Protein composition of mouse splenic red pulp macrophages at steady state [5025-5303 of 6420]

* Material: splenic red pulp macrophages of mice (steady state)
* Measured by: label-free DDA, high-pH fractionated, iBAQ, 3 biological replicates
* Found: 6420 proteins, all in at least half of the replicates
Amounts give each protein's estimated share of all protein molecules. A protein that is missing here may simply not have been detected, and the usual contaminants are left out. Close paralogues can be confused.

5025. Nrp1 – Neuropilin-1: 1.6 ppm
5026. Slc39a6 – Zinc transporter ZIP6: 1.6 ppm
5027. Anapc7 – Anaphase-promoting complex subunit 7: 1.6 ppm
5028. A430005L14Rik – UPF0688 protein C1orf174 homolog: 1.6 ppm
5029. Usp48 – Ubiquitin carboxyl-terminal hydrolase 48: 1.6 ppm
5030. Hps5 – BLOC-2 complex member HPS5: 1.6 ppm
5031. Kin – DNA/RNA-binding protein KIN17: 1.6 ppm
5032. Dhrs9 – Dehydrogenase/reductase SDR family member 9: 1.6 ppm
5033. Nt5dc2 – 5'-nucleotidase domain containing 2: 1.5 ppm
5034. Traf2 – TNF receptor-associated factor 2: 1.5 ppm
5035. Pacs2 – Phosphofurin acidic cluster sorting protein 2: 1.5 ppm
5036. Nbeal2 – Neurobeachin-like protein 2: 1.5 ppm
5037. Heatr5b – HEAT repeat-containing protein 5B: 1.5 ppm
5038. Msh6 – DNA mismatch repair protein Msh6: 1.5 ppm
5039. Tmem245 – Transmembrane protein 245: 1.5 ppm
5040. Thnsl1 – Threonine synthase-like 1: 1.5 ppm
5041. Usf2 – Upstream stimulatory factor 2: 1.5 ppm, seen in 2 of 3
5042. Cldnd1 – Claudin domain-containing protein 1: 1.5 ppm
5043. Ercc2 – General transcription and DNA repair factor IIH helicase subunit XPD: 1.5 ppm
5044. Frmd4a – FERM domain-containing protein 4A: 1.5 ppm
5045. Glb1l – Beta-galactosidase-1-like protein: 1.5 ppm
5046. Wapl – Wings apart-like protein homolog: 1.5 ppm
5047. Setd2 – Histone-lysine N-methyltransferase SETD2: 1.5 ppm
5048. Cyp4f13 – Cytochrome P450 CYP4F13: 1.5 ppm
5049. Chmp7 – Charged multivesicular body protein 7: 1.5 ppm
5050. Usp10 – Ubiquitin carboxyl-terminal hydrolase 10: 1.5 ppm
5051. Gnl3l – Guanine nucleotide-binding protein-like 3-like protein: 1.5 ppm
5052. Top2a – DNA topoisomerase 2-alpha: 1.5 ppm
5053. Pex10 – Peroxisome biogenesis factor 10: 1.5 ppm, seen in 2 of 3
5054. Hsf1 – Heat shock factor protein 1: 1.5 ppm, seen in 2 of 3
5055. Irak3 – Interleukin-1 receptor-associated kinase 3: 1.5 ppm
5056. Ctu1 – Cytoplasmic tRNA 2-thiolation protein 1: 1.5 ppm
5057. Med25 – Mediator of RNA polymerase II transcription subunit 25: 1.5 ppm
5058. Ttyh3 – Protein tweety homolog 3: 1.5 ppm
5059. Rbbp9 – Serine hydrolase RBBP9: 1.5 ppm
5060. Arl14ep – ARL14 effector protein: 1.5 ppm
5061. Fuca2 – Plasma alpha-L-fucosidase: 1.5 ppm
5062. Ccdc91 – Coiled-coil domain-containing protein 91: 1.5 ppm
5063. Lair1 – Leukocyte-associated immunoglobulin-like receptor 1: 1.5 ppm
5064. Ints2 – Integrator complex subunit 2: 1.5 ppm
5065. Naa40 – N-alpha-acetyltransferase 40: 1.5 ppm
5066. Uhrf2 – E3 ubiquitin-protein ligase UHRF2: 1.5 ppm
5067. Ehhadh – Peroxisomal bifunctional enzyme: 1.5 ppm
5068. Mlf2 – Myeloid leukemia factor 2: 1.5 ppm, seen in 2 of 3
5069. Il1b – Interleukin-1 beta: 1.5 ppm
5070. Smad1 – Mothers against decapentaplegic homolog 1: 1.5 ppm
5071. Phkb – Phosphorylase b kinase regulatory subunit beta: 1.5 ppm
5072. Synm – Synemin: 1.5 ppm
5073. Trmt5 – tRNA (guanine(37)-N(1))-methyltransferase: 1.5 ppm
5074. Ppp1r14b – Protein phosphatase 1 regulatory subunit 14B: 1.5 ppm
5075. Pan2 – PAN2-PAN3 deadenylation complex catalytic subunit Pan2: 1.5 ppm
5076. Herpud1 – Homocysteine-responsive endoplasmic reticulum-resident ubiquitin-like domain member 1 protein: 1.5 ppm
5077. Map3k5 – Mitogen-activated protein kinase kinase kinase 5: 1.5 ppm
5078. Pum2 – Pumilio homolog 2: 1.5 ppm
5079. Prkci – Protein kinase C iota type: 1.5 ppm
5080. Ddhd2 – Triacylglycerol hydrolase DDHD2: 1.5 ppm
5081. Pisd – Phosphatidylserine decarboxylase proenzyme, mitochondrial: 1.5 ppm
5082. Nfic – Nuclear factor 1 C-type: 1.4 ppm
5083. Nccrp1 – F-box only protein 50: 1.4 ppm
5084. Gimap5/Gimap3 – GTPase IMAP family member 5: 1.4 ppm
5085. Tlk1 – Serine/threonine-protein kinase tousled-like 1: 1.4 ppm
5086. Ptpn18 – Tyrosine-protein phosphatase non-receptor type 18: 1.4 ppm
5087. Ythdf1 – YTH domain-containing family protein 1: 1.4 ppm
5088. Dhx33 – ATP-dependent RNA helicase DHX33: 1.4 ppm, seen in 2 of 3
5089. Arih2 – E3 ubiquitin-protein ligase ARIH2: 1.4 ppm
5090. Enpp1 – Ectonucleotide pyrophosphatase/phosphodiesterase family member 1: 1.4 ppm
5091. Tut7 – Terminal uridylyltransferase 7: 1.4 ppm
5092. Fpr2 – Formyl peptide receptor 2: 1.4 ppm, seen in 2 of 3
5093. Tmem259 – Membralin: 1.4 ppm
5094. Mef2a – Myocyte-specific enhancer factor 2A: 1.4 ppm
5095. Ubap1 – Ubiquitin-associated protein 1: 1.4 ppm
5096. Hip1r – Huntingtin-interacting protein 1-related protein: 1.4 ppm
5097. Vti1a – Vesicle transport through interaction with t-SNAREs homolog 1A: 1.4 ppm
5098. Osbpl2 – Oxysterol-binding protein-related protein 2: 1.4 ppm
5099. Dnajc17 – DnaJ homolog subfamily C member 17: 1.4 ppm
5100. Blnk – B-cell linker protein: 1.4 ppm
5101. Tecpr1 – Tectonin beta-propeller repeat-containing protein 1: 1.4 ppm
5102. Dipk1a – Divergent protein kinase domain 1A: 1.4 ppm
5103. Ddx55 – ATP-dependent RNA helicase DDX55: 1.4 ppm
5104. Rsbn1 – Lysine-specific demethylase 9: 1.4 ppm
5105. Tmem135 – Transmembrane protein 135: 1.4 ppm
5106. Zfyve1 – Zinc finger FYVE domain-containing protein 1: 1.4 ppm
5107. Haus5 – HAUS augmin-like complex subunit 5: 1.4 ppm
5108. Aspscr1 – Tether containing UBX domain for GLUT4: 1.4 ppm
5109. Wdr24 – GATOR2 complex protein WDR24: 1.4 ppm
5110. Med14 – Mediator of RNA polymerase II transcription subunit 14: 1.4 ppm
5111. Utp3 – Something about silencing protein 10: 1.4 ppm
5112. Xxylt1 – Xyloside xylosyltransferase 1: 1.4 ppm
5113. 5031439G07Rik – Uncharacterized protein KIAA0930 homolog: 1.4 ppm
5114. Ccdc69 – Coiled-coil domain-containing protein 69: 1.4 ppm
5115. Rnf135 – E3 ubiquitin-protein ligase RNF135: 1.4 ppm
5116. Haus3 – HAUS augmin-like complex subunit 3: 1.4 ppm
5117. Mad2l1bp – MAD2L1-binding protein: 1.4 ppm
5118. Slu7 – Pre-mRNA-splicing factor SLU7: 1.4 ppm
5119. Rmnd5a – E3 ubiquitin-protein ligase RMND5A: 1.4 ppm
5120. Wdr53 – WD repeat-containing protein 53: 1.4 ppm, seen in 2 of 3
5121. Itih4 – Inter alpha-trypsin inhibitor, heavy chain 4: 1.4 ppm
5122. Pign – GPI ethanolamine phosphate transferase 1: 1.4 ppm
5123. Cnot2 – CCR4-NOT transcription complex subunit 2: 1.4 ppm
5124. Otud4 – OTU domain-containing protein 4: 1.4 ppm
5125. Fgd4 – FYVE, RhoGEF and PH domain-containing protein 4: 1.4 ppm
5126. Mprip – Myosin phosphatase Rho-interacting protein: 1.4 ppm
5127. Tada3 – Transcriptional adapter 3: 1.4 ppm
5128. Rrp8 – Ribosomal RNA-processing protein 8: 1.4 ppm
5129. 4933434E20Rik – Protein C1orf43 homolog: 1.4 ppm
5130. Dock1 – Dedicator of cytokinesis protein 1: 1.4 ppm
5131. Irf4 – Interferon regulatory factor 4: 1.4 ppm
5132. Fntb – Protein farnesyltransferase subunit beta: 1.4 ppm
5133. Mrps31 – Small ribosomal subunit protein mS31: 1.4 ppm, seen in 2 of 3
5134. Ing3 – Inhibitor of growth protein 3: 1.4 ppm
5135. Pde8a – High affinity cAMP-specific and IBMX-insensitive 3',5'-cyclic phosphodiesterase 8A: 1.4 ppm
5136. Rapgef1 – CRK SH3-binding GNRP: 1.4 ppm
5137. Fbxl15 – F-box/LRR-repeat protein 15: 1.4 ppm, seen in 2 of 3
5138. Nipsnap1 – Protein NipSnap homolog 1: 1.4 ppm
5139. Avl9 – Late secretory pathway protein AVL9 homolog: 1.4 ppm
5140. Ubac1 – Ubiquitin-associated domain-containing protein 1: 1.4 ppm
5141. Slc15a2 – Solute carrier family 15 member 2: 1.4 ppm, seen in 2 of 3
5142. Kif13a – Kinesin-like protein KIF13A: 1.4 ppm
5143. Lig3 – DNA ligase 3: 1.4 ppm
5144. Atl2 – Atlastin-2: 1.4 ppm
5145. Rprd1a – Regulation of nuclear pre-mRNA domain-containing protein 1A: 1.4 ppm
5146. Capn15 – Calpain-15: 1.4 ppm
5147. Mst1 – Hepatocyte growth factor-like protein: 1.4 ppm
5148. Ercc1 – DNA excision repair protein ERCC-1: 1.4 ppm
5149. Git1 – ARF GTPase-activating protein GIT1: 1.4 ppm
5150. Zdhhc20 – Palmitoyltransferase ZDHHC20: 1.4 ppm
5151. Lacc1 – Purine nucleoside phosphorylase LACC1: 1.4 ppm
5152. Rilpl1 – RILP-like protein 1: 1.4 ppm
5153. Riox1 – Ribosomal oxygenase 1: 1.3 ppm
5154. Rreb1 – Ras-responsive element-binding protein 1: 1.3 ppm
5155. Fer1l4 – Fer-1-like protein 4: 1.3 ppm
5156. Gnptg – N-acetylglucosamine-1-phosphotransferase subunit gamma: 1.3 ppm
5157. Bpnt2 – Golgi-resident adenosine 3',5'-bisphosphate 3'-phosphatase: 1.3 ppm
5158. Fastkd2 – FAST kinase domain-containing protein 2, mitochondrial: 1.3 ppm
5159. Cd19 – B-lymphocyte antigen CD19: 1.3 ppm
5160. Mto1 – 5-taurinomethyluridine-[tRNA] synthase subunit MTO1, mitochondrial: 1.3 ppm
5161. Bod1l – Biorientation of chromosomes in cell division protein 1-like 1: 1.3 ppm
5162. Med1 – Mediator of RNA polymerase II transcription subunit 1: 1.3 ppm
5163. Ap4s1 – AP-4 complex subunit sigma-1: 1.3 ppm
5164. Dohh – Deoxyhypusine hydroxylase: 1.3 ppm, seen in 2 of 3
5165. Wrnip1 – ATPase WRNIP1: 1.3 ppm
5166. Ext2 – Exostosin-2: 1.3 ppm
5167. Nfkbia – NF-kappa-B inhibitor alpha: 1.3 ppm, seen in 2 of 3
5168. Pvr – Poliovirus receptor: 1.3 ppm
5169. Cdc27 – Cell division cycle protein 27 homolog: 1.3 ppm
5170. Nsun4 – 5-cytosine rRNA methyltransferase NSUN4: 1.3 ppm
5171. Tarbp2 – RISC-loading complex subunit TARBP2: 1.3 ppm
5172. Rad9a – Cell cycle checkpoint control protein RAD9A: 1.3 ppm
5173. Coq10a – Coenzyme Q-binding protein COQ10 homolog B, mitochondrial: 1.3 ppm
5174. Xrn1 – 5'-3' exoribonuclease 1: 1.3 ppm
5175. Zfhx4 – Zinc finger homeobox protein 4: 1.3 ppm
5176. Zgpat – Zinc finger CCCH-type with G patch domain-containing protein: 1.3 ppm
5177. Plcb3 – 1-phosphatidylinositol 4,5-bisphosphate phosphodiesterase beta-3: 1.3 ppm
5178. Tdrd7 – Tudor domain-containing protein 7: 1.3 ppm
5179. Pdpk1 – 3-phosphoinositide-dependent protein kinase 1: 1.3 ppm, seen in 2 of 3
5180. Nfkbib – NF-kappa-B inhibitor beta: 1.3 ppm, seen in 2 of 3
5181. Gpalpp1 – GPALPP motifs-containing protein 1: 1.3 ppm
5182. Dmxl1 – DmX-like protein 1: 1.3 ppm
5183. Nab2 – NGFI-A-binding protein 2: 1.3 ppm
5184. Ptk7 – Inactive tyrosine-protein kinase 7: 1.3 ppm
5185. Bfar – Bifunctional apoptosis regulator: 1.3 ppm
5186. Foxred1 – FAD-dependent oxidoreductase domain-containing protein 1: 1.3 ppm
5187. Gab2 – Growth factor receptor bound protein 2-associated protein 2: 1.3 ppm
5188. Mki67 – Proliferation marker protein Ki-67: 1.3 ppm
5189. Fut8 – Alpha-(1,6)-fucosyltransferase: 1.3 ppm
5190. St3gal5 – Lactosylceramide alpha-2,3-sialyltransferase: 1.3 ppm
5191. Syn1 – Synapsin-1: 1.3 ppm
5192. Cd2 – T-cell surface antigen CD2: 1.3 ppm
5193. Xaf1 – XIAP-associated factor 1: 1.3 ppm, seen in 2 of 3
5194. Ncoa2 – Nuclear receptor coactivator 2: 1.3 ppm
5195. Optn – Optineurin: 1.3 ppm
5196. Ctc1 – CST complex subunit CTC1: 1.3 ppm
5197. Pnp2 – Purine nucleoside phosphorylase: 1.3 ppm
5198. Pfkm – ATP-dependent 6-phosphofructokinase, muscle type: 1.3 ppm
5199. Mgst3 – Glutathione S-transferase 3, mitochondrial: 1.3 ppm, seen in 2 of 3
5200. L2hgdh – L-2-hydroxyglutarate dehydrogenase, mitochondrial: 1.3 ppm
5201. Zdhhc17 – Palmitoyltransferase ZDHHC17: 1.3 ppm
5202. Shpk – Sedoheptulokinase: 1.3 ppm
5203. Pola1 – DNA polymerase alpha catalytic subunit: 1.3 ppm
5204. Gtf3c3 – General transcription factor IIIC, polypeptide 3: 1.3 ppm
5205. Fhip2a – FHF complex subunit HOOK interacting protein 2A: 1.3 ppm
5206. Arhgap5 – Rho GTPase-activating protein 5: 1.3 ppm
5207. Ampd2 – AMP deaminase 2: 1.3 ppm
5208. Tbcel – Tubulin-specific chaperone cofactor E-like protein: 1.3 ppm
5209. Polr1g – DNA-directed RNA polymerase I subunit RPA34: 1.3 ppm
5210. Ndufaf5 – Arginine-hydroxylase NDUFAF5, mitochondrial: 1.3 ppm
5211. Zmym2 – Zinc finger MYM-type protein 2: 1.3 ppm
5212. Rfxap – Regulatory factor X-associated protein: 1.3 ppm
5213. Armh3 – Armadillo-like helical domain-containing protein 3: 1.3 ppm
5214. Med23 – Mediator of RNA polymerase II transcription subunit 23: 1.3 ppm
5215. Kifbp – KIF-binding protein: 1.3 ppm
5216. Gstm2 – Glutathione S-transferase Mu 2: 1.3 ppm
5217. Mapk7 – Mitogen-activated protein kinase 7: 1.3 ppm
5218. Med24 – Mediator of RNA polymerase II transcription subunit 24: 1.3 ppm
5219. Nol4/Nol4l – Nucleolar protein 4: 1.3 ppm
5220. St6galnac2 – Alpha-N-acetylgalactosaminide alpha-2,6-sialyltransferase 2: 1.3 ppm
5221. Alkbh3 – Alpha-ketoglutarate-dependent dioxygenase alkB homolog 3: 1.3 ppm
5222. Haus1 – HAUS augmin-like complex subunit 1: 1.3 ppm
5223. St3gal1 – CMP-N-acetylneuraminate-beta-galactosamide-alpha-2,3-sialyltransferase 1: 1.3 ppm, seen in 2 of 3
5224. Mef2d – Myocyte-specific enhancer factor 2D: 1.3 ppm
5225. Mbl2 – Mannose-binding protein C: 1.3 ppm
5226. Ncor1 – Nuclear receptor corepressor 1: 1.3 ppm
5227. Acd – Adrenocortical dysplasia protein: 1.3 ppm
5228. Setdb1 – Histone-lysine N-methyltransferase SETDB1: 1.3 ppm
5229. Gmeb1 – Glucocorticoid modulatory element-binding protein 1: 1.3 ppm
5230. Hif1an – Hypoxia-inducible factor 1-alpha inhibitor: 1.3 ppm
5231. Lrg1 – Leucine-rich HEV glycoprotein: 1.3 ppm
5232. Pus7l – Pseudouridylate synthase PUS7L: 1.3 ppm
5233. Ncam1 – Neural cell adhesion molecule 1: 1.3 ppm
5234. Bltp2 – Bridge-like lipid transfer protein family member 2: 1.3 ppm
5235. Agl – Glycogen debranching enzyme: 1.3 ppm
5236. Tecpr2 – Tectonin beta-propeller repeat containing 2: 1.3 ppm
5237. Pigo – GPI ethanolamine phosphate transferase 3, catalytic subunit: 1.3 ppm
5238. Taok2 – Serine/threonine-protein kinase TAO2: 1.2 ppm
5239. Pola2 – DNA polymerase alpha subunit B: 1.2 ppm
5240. Lrp1b – Low-density lipoprotein receptor-related protein 1B: 1.2 ppm
5241. Srpk2 – SRSF protein kinase 2: 1.2 ppm
5242. Setd3 – Actin-histidine N-methyltransferase: 1.2 ppm
5243. Rfx5 – DNA-binding protein Rfx5: 1.2 ppm
5244. Acad12 – Acyl-Coenzyme A dehydrogenase family, member 12: 1.2 ppm, seen in 2 of 3
5245. Plekhm1 – Pleckstrin homology domain-containing family M member 1: 1.2 ppm
5246. Pank4 – 4'-phosphopantetheine phosphatase: 1.2 ppm
5247. Lrrc8d – Volume-regulated anion channel subunit LRRC8D: 1.2 ppm
5248. Cmip – C-Maf-inducing protein: 1.2 ppm
5249. Mon1a – Vacuolar fusion protein MON1 homolog A: 1.2 ppm
5250. Hemgn – Hemogen: 1.2 ppm
5251. Nmt2 – Glycylpeptide N-tetradecanoyltransferase 2: 1.2 ppm
5252. Amz1 – Archaemetzincin-1: 1.2 ppm, seen in 2 of 3
5253. Hypk – Huntingtin-interacting protein K: 1.2 ppm, seen in 2 of 3
5254. Tmub2 – Transmembrane and ubiquitin-like domain-containing protein 2: 1.2 ppm, seen in 2 of 3
5255. Sytl4 – Synaptotagmin-like protein 4: 1.2 ppm
5256. Atg16l1 – Autophagy-related protein 16-1: 1.2 ppm, seen in 2 of 3
5257. Naa80 – N-alpha-acetyltransferase 80: 1.2 ppm
5258. Bsdc1 – BSD domain-containing protein 1: 1.2 ppm
5259. Prim2 – DNA primase large subunit: 1.2 ppm
5260. Rb1cc1 – RB1-inducible coiled-coil protein 1: 1.2 ppm
5261. Cdk19/Cdk8 – Cyclin-dependent kinase 19: 1.2 ppm
5262. Vsig10 – V-set and immunoglobulin domain-containing protein 10: 1.2 ppm
5263. Gtf3c1 – General transcription factor 3C polypeptide 1: 1.2 ppm
5264. Clic5 – Chloride intracellular channel protein 5: 1.2 ppm, seen in 2 of 3
5265. Ece1 – Endothelin-converting enzyme 1: 1.2 ppm
5266. Minpp1 – Multiple inositol polyphosphate phosphatase 1: 1.2 ppm
5267. Mrps2 – Small ribosomal subunit protein uS2m: 1.2 ppm
5268. Haus6 – HAUS augmin-like complex, subunit 6: 1.2 ppm, seen in 2 of 3
5269. Ccdc6 – Coiled-coil domain-containing protein 6: 1.2 ppm
5270. Sde2 – Splicing regulator SDE2: 1.2 ppm
5271. Camlg – Guided entry of tail-anchored proteins factor CAMLG: 1.2 ppm
5272. Smad4 – Mothers against decapentaplegic homolog 4: 1.2 ppm, seen in 2 of 3
5273. Sin3b – Paired amphipathic helix protein Sin3b: 1.2 ppm
5274. Kiaa0319l – Dyslexia-associated protein KIAA0319-like protein: 1.2 ppm
5275. Mbd3 – Methyl-CpG-binding domain protein 3: 1.2 ppm
5276. Gk – Glycerol kinase: 1.2 ppm
5277. Triobp – TRIO and F-actin-binding protein: 1.2 ppm
5278. Me1 – NADP-dependent malic enzyme: 1.2 ppm
5279. Klhdc4 – Kelch domain-containing protein 4: 1.2 ppm
5280. Trappc6a – Trafficking protein particle complex subunit 6A: 1.2 ppm, seen in 2 of 3
5281. Laptm5 – Lysosomal-associated transmembrane protein 5: 1.2 ppm
5282. Glmn – Glomulin: 1.2 ppm
5283. Il2rg – Cytokine receptor common subunit gamma: 1.2 ppm
5284. Cab39l – Calcium-binding protein 39-like: 1.2 ppm
5285. Mettl16 – RNA N(6)-adenosine-methyltransferase METTL16: 1.2 ppm
5286. Kng1 – Kininogen-1: 1.2 ppm
5287. Mphosph10 – U3 small nucleolar ribonucleoprotein protein MPP10: 1.2 ppm
5288. Sugp1 – SURP and G-patch domain-containing protein 1: 1.2 ppm
5289. Ubr5 – E3 ubiquitin-protein ligase UBR5: 1.2 ppm
5290. Mapkapk3 – MAP kinase-activated protein kinase 3: 1.2 ppm
5291. Vps8 – Vacuolar protein sorting-associated protein 8 homolog: 1.2 ppm
5292. Raf1 – RAF proto-oncogene serine/threonine-protein kinase: 1.2 ppm
5293. Trip13 – Pachytene checkpoint protein 2 homolog: 1.2 ppm
5294. Tcp11l1 – T-complex protein 11-like protein 1: 1.2 ppm
5295. Srpk1 – SRSF protein kinase 1: 1.2 ppm
5296. Cog1 – Conserved oligomeric Golgi complex subunit 1: 1.2 ppm
5297. Dhx34 – Probable ATP-dependent RNA helicase DHX34: 1.2 ppm
5298. Serpinb9b – R86: 1.2 ppm
5299. Tspan33 – Tetraspanin-33: 1.2 ppm
5300. Polb – DNA polymerase beta: 1.2 ppm
5301. Alg9 – Alpha-1,2-mannosyltransferase ALG9: 1.2 ppm, seen in 2 of 3
5302. Taf6l – TAF6-like RNA polymerase II p300/CBP-associated factor-associated factor 65 kDa subunit 6L: 1.1 ppm
5303. Gimap8 – GTPase IMAP family member 8: 1.1 ppm